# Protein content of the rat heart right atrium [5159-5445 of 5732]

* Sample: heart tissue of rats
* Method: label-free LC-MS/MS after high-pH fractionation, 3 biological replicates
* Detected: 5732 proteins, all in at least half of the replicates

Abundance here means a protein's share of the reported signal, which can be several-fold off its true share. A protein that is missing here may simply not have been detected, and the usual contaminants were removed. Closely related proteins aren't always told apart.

5159. phosphopantothenoylcysteine decarboxylase (Ppcdc)  2 ppm, found in 2 of 3
5160. centrin, EF-hand protein, 2 (Cetn2)  2 ppm
5161. transcription factor 25 (basic helix-loop-helix) (Tcf25)  2 ppm
5162. peroxisomal membrane protein 2 (Pxmp2)  2 ppm, found in 2 of 3
5163. uracil phosphoribosyltransferase (FUR1) homolog (S. cerevisiae) (Uprt)  2 ppm, found in 2 of 3
5164. protein phosphatase 1, regulatory subunit 18 (Ppp1r18)  2 ppm
5165. SDE2 telomere maintenance homolog (S. pombe) (Sde2)  1.9 ppm
5166. calcium/calmodulin-dependent serine protein kinase (MAGUK family) (Cask)  1.9 ppm
5167. Uncharacterized protein (Inf2)  1.9 ppm, found in 2 of 3
5168. NADPH dependent diflavin oxidoreductase 1 (Ndor1)  1.9 ppm
5169. acyl-CoA thioesterase 8 (Acot8)  1.9 ppm
5170. Nibp  1.9 ppm
5171. caspase 9, apoptosis-related cysteine peptidase (Casp9)  1.9 ppm
5172. cytochrome b-245, alpha polypeptide (Cyba)  1.9 ppm
5173. peroxisomal biogenesis factor 10 (Pex10)  1.9 ppm
5174. tetraspanin 9 (Tspan9)  1.9 ppm, found in 2 of 3
5175. RAB3B, member RAS oncogene family (Rab3b)  1.9 ppm
5176. intraflagellar transport 140 (Ift140)  1.9 ppm, found in 2 of 3
5177. sema domain, immunoglobulin domain (Ig), transmembrane domain (TM) and short cytoplasmic domain, (semaphorin) 4B (Sema4b)  1.9 ppm, found in 2 of 3
5178. phosphodiesterase 4D, cAMP-specific (Pde4d)  1.9 ppm
5179. dedicator of cytokinesis 11 (Dock11)  1.9 ppm
5180. papillary renal cell carcinoma (translocation-associated) (Prcc)  1.9 ppm
5181. arrestin, beta 2 (Arrb2)  1.9 ppm
5182. Bri3 binding protein (Bri3bp)  1.9 ppm
5183. allograft inflammatory factor 1 (Aif1)  1.9 ppm
5184. protein phosphatase 1, regulatory subunit 10 (Ppp1r10)  1.9 ppm
5185. recombination signal binding protein for immunoglobulin kappa J region (Rbpj)  1.9 ppm
5186. N-acetyltransferase domain containing 1 (ENSRNOG00000050567)  1.9 ppm
5187. BH3-interacting domain death agonist (Bid)  1.9 ppm, found in 2 of 3
5188. Acyl-CoA 6-desaturase (Fads2)  1.9 ppm
5189. E3 ubiquitin-protein ligase NHLRC1 (Nhlrc1)  1.9 ppm, found in 2 of 3
5190. nucleoporin NUP188 homolog (Nup188)  1.9 ppm
5191. Amyloid-beta A4 precursor protein-binding family A member 3 (Apba3)  1.9 ppm
5192. neuro-oncological ventral antigen 2 (Nova2)  1.9 ppm, found in 2 of 3
5193. phosphatidylinositol-4,5-bisphosphate 3-kinase, catalytic subunit alpha (Pik3ca)  1.9 ppm
5194. target of myb1 (chicken)-like 1 (Tom1l1)  1.9 ppm
5195. Proton-activated chloride channel (Pacc1)  1.9 ppm, found in 2 of 3
5196. D4, zinc and double PHD fingers, family 3 (Dpf3)  1.9 ppm
5197. nuclear pore associated protein (Nup50)  1.9 ppm
5198. FYVE, RhoGEF and PH domain containing 5 (Fgd5)  1.9 ppm
5199. coagulation factor XI (F11)  1.8 ppm
5200. aminolevulinate, delta-, synthase 1 (Alas1)  1.8 ppm
5201. NFKB inhibitor interacting Ras-like 2 (Nkiras2)  1.8 ppm
5202. LanC lantibiotic synthetase component C-like 3 (bacterial) (Lancl3)  1.8 ppm
5203. GRB2-associated binding protein 1 (Gab1)  1.8 ppm, found in 2 of 3
5204. selenoprotein W, 1 (Selenow)  1.8 ppm
5205. tRNA-yW synthesizing protein 1 homolog (S. cerevisiae) (Tyw1)  1.8 ppm
5206. tudor domain containing 7 (Tdrd7)  1.8 ppm
5207. lymphocyte-specific protein 1 (Lsp1)  1.8 ppm
5208. SH3 domain containing 19 (Sh3d19)  1.8 ppm
5209. lysine (K)-specific demethylase 3B (Kdm3b)  1.8 ppm
5210. Bet1 golgi vesicular membrane trafficking protein (Bet1)  1.8 ppm, found in 2 of 3
5211. Pre-mRNA-splicing factor RBM22 (Rbm22)  1.8 ppm, found in 2 of 3
5212. solute carrier family 1 (glutamate/neutral amino acid transporter), member 4 (Slc1a4)  1.8 ppm
5213. tumor suppressing subtransferable candidate 4 (Tssc4)  1.8 ppm
5214. fibronectin type III domain containing 3B (Fndc3b)  1.8 ppm
5215. protein tyrosine phosphatase, receptor type, D (Ptprd)  1.8 ppm
5216. phosphoinositide-3-kinase adaptor protein 1 (Pik3ap1)  1.8 ppm
5217. SH3 and PX domains 2A (Sh3pxd2a)  1.8 ppm
5218. Fas apoptotic inhibitory molecule 1 (Faim)  1.8 ppm, found in 2 of 3
5219. family with sequence similarity 219, member B (RGD1310727)  1.8 ppm
5220. Cyclic GMP-AMP phosphodiesterase SMPDL3A (Smpdl3a)  1.8 ppm
5221. lethal giant larvae homolog 1 (Drosophila) (Llgl1)  1.8 ppm
5222. Cytochrome b (Mt-cyb)  1.8 ppm, found in 2 of 3
5223. family with sequence similarity 96, member A (Fam96a)  1.8 ppm, found in 2 of 3
5224. PHD finger protein 2 (Phf2)  1.8 ppm
5225. DEAH (Asp-Glu-Ala-Asp/His) box polypeptide 57 (Dhx57)  1.8 ppm, found in 2 of 3
5226. DnaJ (Hsp40) homolog, subfamily C, member 28 (Dnajc28)  1.8 ppm
5227. calcitonin receptor-like (Calcrl)  1.8 ppm
5228. Proton myo-inositol cotransporter (Slc2a13)  1.8 ppm
5229. A kinase (PRKA) anchor protein 11 (Akap11)  1.8 ppm
5230. 5'-3' exonuclease PLD3 (Pld3)  1.7 ppm, found in 2 of 3
5231. C1q and tumor necrosis factor related protein 9 (C1qtnf9)  1.7 ppm, found in 2 of 3
5232. mitogen-activated protein kinase kinase kinase 5 (Map3k5)  1.7 ppm, found in 2 of 3
5233. WD repeat domain 33 (Wdr33)  1.7 ppm
5234. RAB13, member RAS oncogene family (Rab13)  1.7 ppm
5235. NDC1 transmembrane nucleoporin (Ndc1)  1.7 ppm
5236. mitochondrial ribosomal protein L33 (Mrpl33)  1.7 ppm
5237. GRB10 interacting GYF protein 2 (Gigyf2)  1.7 ppm
5238. PET100 homolog (S. cerevisiae) (Pet100)  1.7 ppm, found in 2 of 3
5239. Myeloid differentiation primary response protein MyD88 (Myd88)  1.7 ppm
5240. DEAD (Asp-Glu-Ala-Asp) box polypeptide 18 (Ddx18)  1.7 ppm
5241. Inactive rhomboid protein 1 (Rhbdf1)  1.7 ppm, found in 2 of 3
5242. RELT-like 1 (Rell1)  1.7 ppm
5243. chimerin 1 (Chn1)  1.7 ppm
5244. N-myc (and STAT) interactor (Nmi)  1.7 ppm, found in 2 of 3
5245. cullin 7 (LOC680835)  1.7 ppm
5246. G protein-coupled receptor 108 (Gpr108)  1.7 ppm
5247. CLPTM1-like (Clptm1l)  1.7 ppm, found in 2 of 3
5248. chemokine (C-X3-C motif) ligand 1 (Cx3cl1)  1.7 ppm
5249. TSC22 domain family, member 3 (Tsc22d3)  1.7 ppm, found in 2 of 3
5250. Regulator of cell cycle RGCC (Rgcc)  1.7 ppm
5251. F-box protein 4 (Fbxo4)  1.7 ppm
5252. ELM2 and Myb/SANT-like domain containing 1 (Elmsan1)  1.7 ppm
5253. Inositol-trisphosphate 3-kinase B (Itpkb)  1.7 ppm
5254. tumor suppressor candidate 3 (Tusc3)  1.7 ppm, found in 2 of 3
5255. translocase of inner mitochondrial membrane domain containing 1 (Timmdc1)  1.7 ppm, found in 2 of 3
5256. N-lysine methyltransferase SETD6 (Setd6)  1.7 ppm, found in 2 of 3
5257. Musculoskeletal embryonic nuclear protein 1 (Mustn1)  1.7 ppm, found in 2 of 3
5258. 1-aminocyclopropane-1-carboxylate synthase homolog (Arabidopsis)(non-functional) (Accs)  1.7 ppm
5259. MAD1 mitotic arrest deficient-like 1 (yeast) (Mad1l1)  1.7 ppm, found in 2 of 3
5260. Sphingosine 1-phosphate receptor 1 (S1pr1)  1.7 ppm
5261. Protein disulfide isomerase Creld2 (Creld2)  1.7 ppm
5262. mortality factor 4 like 1 (Morf4l1), mRNA (Morf4l1)  1.7 ppm, found in 2 of 3
5263. oxysterol binding protein-like 2 (Osbpl2)  1.7 ppm, found in 2 of 3
5264. SET binding factor 2 (Sbf2)  1.7 ppm, found in 2 of 3
5265. sphingosine-1-phosphate receptor 2 (S1pr2)  1.7 ppm, found in 2 of 3
5266. glutamine-rich 1 (Qrich1)  1.7 ppm, found in 2 of 3
5267. furin (paired basic amino acid cleaving enzyme) (Furin)  1.7 ppm
5268. Protein GPR107 (Gpr107)  1.6 ppm, found in 2 of 3
5269. transmembrane protein 223 (Tmem223)  1.6 ppm
5270. argonaute RISC catalytic component 3 (Ago3)  1.6 ppm, found in 2 of 3
5271. Uncharacterized protein (ENSRNOG00000050720)  1.6 ppm, found in 2 of 3
5272. ATPase WRNIP1 (Wrnip1)  1.6 ppm
5273. Matrix remodeling-associated protein 8 (Mxra8)  1.6 ppm
5274. Large subunit GTPase 1 homolog (Lsg1)  1.6 ppm, found in 2 of 3
5275. ubiquitin-conjugating enzyme E2, J1 (Ube2j1)  1.6 ppm
5276. mitochondrial elongation factor 1 (Mief1)  1.6 ppm
5277. Ubiquitin-associated protein 1 (Ubap1)  1.6 ppm
5278. nucleolar protein 9 (Nol9)  1.6 ppm
5279. MCF.2 cell line derived transforming sequence-like (Mcf2l)  1.6 ppm
5280. diacylglycerol kinase, eta (Dgkh)  1.6 ppm, found in 2 of 3
5281. estrogen receptor binding site associated, antigen, 9 (Ebag9)  1.6 ppm
5282. GPN-loop GTPase 1 (Gpn1)  1.6 ppm
5283. zinc and ring finger 2 (Znrf2)  1.6 ppm, found in 2 of 3
5284. integrin, alpha L (Itgal)  1.6 ppm, found in 2 of 3
5285. leucine-rich single-pass membrane protein 1 (Lsmem1)  1.6 ppm
5286. ORMDL sphingolipid biosynthesis regulator 2 (Ormdl2)  1.6 ppm
5287. All trans-polyprenyl-diphosphate synthase PDSS2 (Pdss2)  1.6 ppm, found in 2 of 3
5288. alpha tubulin acetyltransferase 1 (Atat1)  1.6 ppm
5289. zinc finger protein 598 (Zfp598)  1.6 ppm
5290. ubiquitin specific peptidase 46 (Usp46)  1.6 ppm, found in 2 of 3
5291. ceramide synthase 5 (Cers5)  1.6 ppm
5292. amidohydrolase domain containing 2 (Amdhd2)  1.6 ppm
5293. tRNA-histidine guanylyltransferase 1-like (S. cerevisiae) (Thg1l)  1.6 ppm, found in 2 of 3
5294. sorting nexin 8 (Snx8)  1.6 ppm, found in 2 of 3
5295. protease, serine, 3 (Prss3b)  1.6 ppm, found in 2 of 3
5296. pleckstrin homology domain interacting protein (Phip)  1.6 ppm, found in 2 of 3
5297. cyclin T1 (Ccnt1)  1.6 ppm, found in 2 of 3
5298. MORC family CW-type zinc finger 3 (Morc3)  1.6 ppm
5299. Na(+)/H(+) exchange regulatory cofactor NHE-RF3 (Pdzk1)  1.6 ppm, found in 2 of 3
5300. dystrobrevin, beta (Dtnb)  1.6 ppm
5301. peptidylprolyl isomerase G (Ppig)  1.6 ppm
5302. store-operated calcium entry-associated regulatory factor (Saraf)  1.6 ppm
5303. solute carrier family 27 (fatty acid transporter), member 4 (Slc27a4)  1.6 ppm
5304. biorientation of chromosomes in cell division 1-like 1 (Bod1l1)  1.6 ppm, found in 2 of 3
5305. dual specificity phosphatase 19 (Dusp19)  1.6 ppm, found in 2 of 3
5306. tripartite motif-containing 7 (Trim7)  1.6 ppm
5307. maltase-glucoamylase (Mgam)  1.6 ppm
5308. zinc finger CCCH-type containing 11A (Zc3h11a)  1.6 ppm
5309. LysM and putative peptidoglycan-binding domain-containing protein 1 (Lysmd1)  1.6 ppm, found in 2 of 3
5310. ISG15 ubiquitin-like modifier (Isg15)  1.6 ppm, found in 2 of 3
5311. AT hook containing transcription factor 1 (Ahctf1)  1.5 ppm
5312. Protein PAT1 homolog 1 (Patl1)  1.5 ppm
5313. arachidonate 5-lipoxygenase (Alox5)  1.5 ppm
5314. oxysterol binding protein-like 5 (Osbpl5)  1.5 ppm, found in 2 of 3
5315. Alpha- and gamma-adaptin-binding protein p34 (Aagab)  1.5 ppm
5316. dysbindin (dystrobrevin binding protein 1) domain containing 2 (Dbndd2)  1.5 ppm
5317. ER membrane protein complex subunit 6 (Emc6)  1.5 ppm, found in 2 of 3
5318. Beta-crystallin B1 (Crybb1)  1.5 ppm, found in 2 of 3
5319. TNFRSF1A-associated via death domain (Tradd)  1.5 ppm, found in 2 of 3
5320. proteasome (prosome, macropain) assembly chaperone 2 (Psmg2)  1.5 ppm
5321. Cd82 molecule (Cd82)  1.5 ppm, found in 2 of 3
5322. similar to RIKEN cDNA 1810030O07 (RGD1565685)  1.5 ppm
5323. eukaryotic translation initiation factor 4E nuclear import factor 1 (Eif4enif1)  1.5 ppm
5324. Serine/threonine-protein kinase D2 (Prkd2)  1.5 ppm, found in 2 of 3
5325. trinucleotide repeat containing 6B (Tnrc6b)  1.5 ppm, found in 2 of 3
5326. activating transcription factor 7 (Atf7)  1.5 ppm, found in 2 of 3
5327. BLOC-1-related complex subunit 6 (Borcs6)  1.5 ppm, found in 2 of 3
5328. B-cell CLL/lymphoma 2 (Bcl2)  1.5 ppm, found in 2 of 3
5329. Cd276 molecule (Cd276)  1.5 ppm
5330. myeloid leukemia factor 2 (Mlf2)  1.5 ppm
5331. XPA binding protein 2 (Xab2)  1.5 ppm
5332. sphingosine-1-phosphate phosphatase 1 (Sgpp1)  1.5 ppm
5333. integrin, alpha 9 (Itga9)  1.5 ppm, found in 2 of 3
5334. tripartite motif-containing 33 (Trim33)  1.5 ppm, found in 2 of 3
5335. RNA polymerase I-specific transcription initiation factor RRN3-like (Rrn3)  1.5 ppm
5336. similar to Protein Njmu-R1 (RGD1310429)  1.5 ppm, found in 2 of 3
5337. PDZ domain containing 2 (Pdzd2)  1.5 ppm
5338. insulin-like growth factor 1 (Igf1)  1.5 ppm, found in 2 of 3
5339. zinc finger, MIZ-type containing 1 (Zmiz1)  1.5 ppm
5340. FERM, RhoGEF and pleckstrin domain protein 2 (Farp2)  1.5 ppm
5341. exosome component 1 (Exosc1)  1.5 ppm
5342. signal-induced proliferation-associated 1 (Sipa1)  1.5 ppm
5343. HECT and RLD domain containing E3 ubiquitin protein ligase family member 1 (Herc1)  1.5 ppm
5344. TNFAIP3 interacting protein 1 (Tnip1)  1.4 ppm
5345. solute carrier family 4, sodium bicarbonate cotransporter, member 4 (Slc4a4)  1.4 ppm
5346. Rab-3A-interacting protein (Rab3ip)  1.4 ppm, found in 2 of 3
5347. WAP four-disulfide core domain 1 (Wfdc1)  1.4 ppm, found in 2 of 3
5348. heart development protein with EGF-like domains 1 (Heg1)  1.4 ppm
5349. Transforming growth factor beta receptor type 3 (Tgfbr3)  1.4 ppm, found in 2 of 3
5350. Synaptic vesicle glycoprotein 2C (Sv2c)  1.4 ppm, found in 2 of 3
5351. NAD(+) hydrolase SARM1 (Sarm1)  1.4 ppm, found in 2 of 3
5352. mitogen-activated protein kinase 8 (Mapk8)  1.4 ppm
5353. spindlin 1 (Spin1)  1.4 ppm
5354. cyclin-dependent kinase 14 (Cdk14)  1.4 ppm, found in 2 of 3
5355. Josephin domain containing 2 (Josd2)  1.4 ppm
5356. adenosine deaminase, RNA-specific, B1 (Adarb1)  1.4 ppm
5357. serpin peptidase inhibitor, clade B (ovalbumin), member 8 (Serpinb8)  1.4 ppm, found in 2 of 3
5358. protein phosphatase 1, regulatory subunit 13B (Ppp1r13b)  1.4 ppm, found in 2 of 3
5359. NOP2 nucleolar protein (Nop2)  1.4 ppm
5360. regulation of nuclear pre-mRNA domain containing 2 (Rprd2)  1.4 ppm, found in 2 of 3
5361. FIG4 homolog, SAC1 lipid phosphatase domain containing (S. cerevisiae) (Fig4)  1.4 ppm
5362. TAO kinase 3 (Taok3)  1.4 ppm
5363. MAP kinase-activated protein kinase 3 (Mapkapk3)  1.4 ppm
5364. bicaudal D homolog 1 (Drosophila) (Bicd1)  1.4 ppm, found in 2 of 3
5365. hydroxylysine kinase (Hykk)  1.4 ppm
5366. general transcription factor IIB (Gtf2b)  1.4 ppm
5367. tripartite motif-containing 23 (Trim23)  1.4 ppm, found in 2 of 3
5368. similar to hypothetical protein MGC23280 (Dhrs13)  1.4 ppm
5369. patatin-like phospholipase domain containing 6 (Pnpla6)  1.4 ppm
5370. polymerase (RNA) III (DNA directed) polypeptide A (Polr3a)  1.4 ppm
5371. armadillo repeat containing, X-linked 2 (Armcx2)  1.4 ppm, found in 2 of 3
5372. WD repeat and FYVE domain containing 2 (Wdfy2)  1.4 ppm
5373. mitochondrial methionyl-tRNA formyltransferase (Mtfmt)  1.4 ppm
5374. LYR motif-containing protein 2 (Lyrm2)  1.4 ppm, found in 2 of 3
5375. cyclin D-type binding-protein 1 (Ccndbp1)  1.4 ppm
5376. influenza virus NS1A binding protein (ENSRNOG00000048902)  1.4 ppm, found in 2 of 3
5377. mannose-binding protein C-like (Mbl2)  1.4 ppm, found in 2 of 3
5378. cell adhesion molecule 1 (Cadm1)  1.4 ppm
5379. solute carrier family 11 (proton-coupled divalent metal ion transporter), member 2 (Slc11a2)  1.4 ppm, found in 2 of 3
5380. ubiquitin-like modifier activating enzyme 7 (Uba7)  1.4 ppm
5381. Caspase-8 (Casp8)  1.4 ppm
5382. DAB2 interacting protein (Dab2ip)  1.4 ppm
5383. probable rRNA-processing protein EBP2-like (Ebna1bp2)  1.4 ppm
5384. DNA topoisomerase I, mitochondrial (Top1mt)  1.3 ppm, found in 2 of 3
5385. Rho guanine nucleotide exchange factor (GEF) 11 (Arhgef11)  1.3 ppm
5386. ribosomal protein L7-like 1 (Rpl7l1)  1.3 ppm
5387. transcription elongation factor A (SII)-like 5 (Tceal5)  1.3 ppm, found in 2 of 3
5388. FERM domain containing 8 (Frmd8)  1.3 ppm, found in 2 of 3
5389. THUMP domain containing 3 (Thumpd3)  1.3 ppm, found in 2 of 3
5390. P2R1A-PPP2R2A-interacting phosphatase regulator 1 (Pabir1)  1.3 ppm
5391. interferon regulatory factor 3 (Irf3)  1.3 ppm, found in 2 of 3
5392. immunoglobulin superfamily containing leucine-rich repeat (Islr)  1.3 ppm, found in 2 of 3
5393. minichromosome maintenance complex component 3 (Mcm3)  1.3 ppm
5394. Src homology 2 domain containing E (She)  1.3 ppm
5395. mitochondrial ribosomal protein L35 (Mrpl35)  1.3 ppm, found in 2 of 3
5396. Soluble calcium-activated nucleotidase 1 (Cant1)  1.3 ppm
5397. Retinol dehydrogenase 10 (Rdh10)  1.3 ppm
5398. golgi transport 1B (Golt1b)  1.3 ppm, found in 2 of 3
5399. replication termination factor 2 domain containing 1 (Rtfdc1)  1.3 ppm, found in 2 of 3
5400. ubiquitin-like 3 (Ubl3)  1.3 ppm, found in 2 of 3
5401. Integrator complex subunit 14 (Ints14)  1.3 ppm
5402. platelet-activating factor acetylhydrolase 2 (Pafah2)  1.3 ppm
5403. Protein unc-119 homolog A (Unc119)  1.3 ppm, found in 2 of 3
5404. testis expressed 2 (Tex2)  1.3 ppm
5405. FSHD region gene 1 (Frg1)  1.3 ppm, found in 2 of 3
5406. SID1 transmembrane family, member 2 (Sidt2)  1.3 ppm
5407. N(alpha)-acetyltransferase 20, NatB catalytic subunit (Naa20)  1.3 ppm
5408. Ras-related protein Rab-7L1 (Rab29)  1.3 ppm, found in 2 of 3
5409. GTP-binding protein 8 (Gtpbp8)  1.3 ppm, found in 2 of 3
5410. F-box and leucine-rich repeat protein 8 (Fbxl8)  1.3 ppm, found in 2 of 3
5411. exosome component 3 (Exosc3)  1.3 ppm
5412. beclin 1, autophagy related (Becn1)  1.3 ppm, found in 2 of 3
5413. UEV and lactate/malate dehyrogenase domains (Uevld)  1.3 ppm, found in 2 of 3
5414. carnosine synthase 1 (Carns1)  1.3 ppm
5415. protein arginine methyltransferase 10 (putative) (Prmt9)  1.3 ppm, found in 2 of 3
5416. YTH domain containing 1 (Ythdc1)  1.3 ppm
5417. Solute carrier family 22 member 3 (Slc22a3)  1.3 ppm, found in 2 of 3
5418. nuclear receptor coactivator 2 (Ncoa2)  1.3 ppm, found in 2 of 3
5419. coiled-coil-helix-coiled-coil-helix domain containing 5 (Chchd5)  1.3 ppm, found in 2 of 3
5420. potassium channel tetramerization domain containing 10 (Kctd10)  1.3 ppm, found in 2 of 3
5421. WD repeat domain 59 (Wdr59)  1.2 ppm
5422. Phosphatidylinositol 3,4,5-trisphosphate 3-phosphatase and dual-specificity protein phosphatase PTEN (Pten)  1.2 ppm
5423. StAR-related lipid transfer (START) domain containing 3 (Stard3)  1.2 ppm
5424. CTD (carboxy-terminal domain, RNA polymerase II, polypeptide A) small phosphatase like 2 (Ctdspl2)  1.2 ppm
5425. AP-3 complex subunit mu-2 (Ap3m2)  1.2 ppm
5426. misato 1, mitochondrial distribution and morphology regulator (Msto1)  1.2 ppm, found in 2 of 3
5427. Ribosome biogenesis protein WDR12 (Wdr12)  1.2 ppm, found in 2 of 3
5428. Cbl proto-oncogene, E3 ubiquitin protein ligase (Cbl)  1.2 ppm, found in 2 of 3
5429. slingshot protein phosphatase 1 (Ssh1)  1.2 ppm, found in 2 of 3
5430. phosphoserine aminotransferase 1 (Psat1)  1.2 ppm, found in 2 of 3
5431. CREB binding protein (Crebbp)  1.2 ppm
5432. MYC binding protein 2, E3 ubiquitin protein ligase (Mycbp2)  1.2 ppm, found in 2 of 3
5433. Nuclear distribution protein nudE-like 1 (Ndel1)  1.2 ppm
5434. thyroid hormone receptor interactor 6 (Trip6)  1.2 ppm, found in 2 of 3
5435. tissue factor pathway inhibitor (lipoprotein-associated coagulation inhibitor) (Tfpi)  1.2 ppm
5436. oxysterol binding protein-like 3 (Osbpl3)  1.2 ppm, found in 2 of 3
5437. coiled-coil domain containing 115 (Ccdc115)  1.2 ppm, found in 2 of 3
5438. family with sequence similarity 107, member B (Fam107b)  1.2 ppm, found in 2 of 3
5439. cyclin D3 (Ccnd3)  1.2 ppm
5440. Rho GTPase activating protein 26 (Arhgap26)  1.2 ppm, found in 2 of 3
5441. polymerase (DNA directed), delta 1, catalytic subunit (Pold1)  1.2 ppm
5442. protein phosphatase 1, regulatory (inhibitor) subunit 14A (Ppp1r14a)  1.2 ppm, found in 2 of 3
5443. Uncharacterized protein (Ndrg3)  1.2 ppm, found in 2 of 3
5444. phospholipase D family, member 4 (Pld4)  1.2 ppm
5445. suppressor of cytokine signaling 2 (Socs2)  1.2 ppm, found in 2 of 3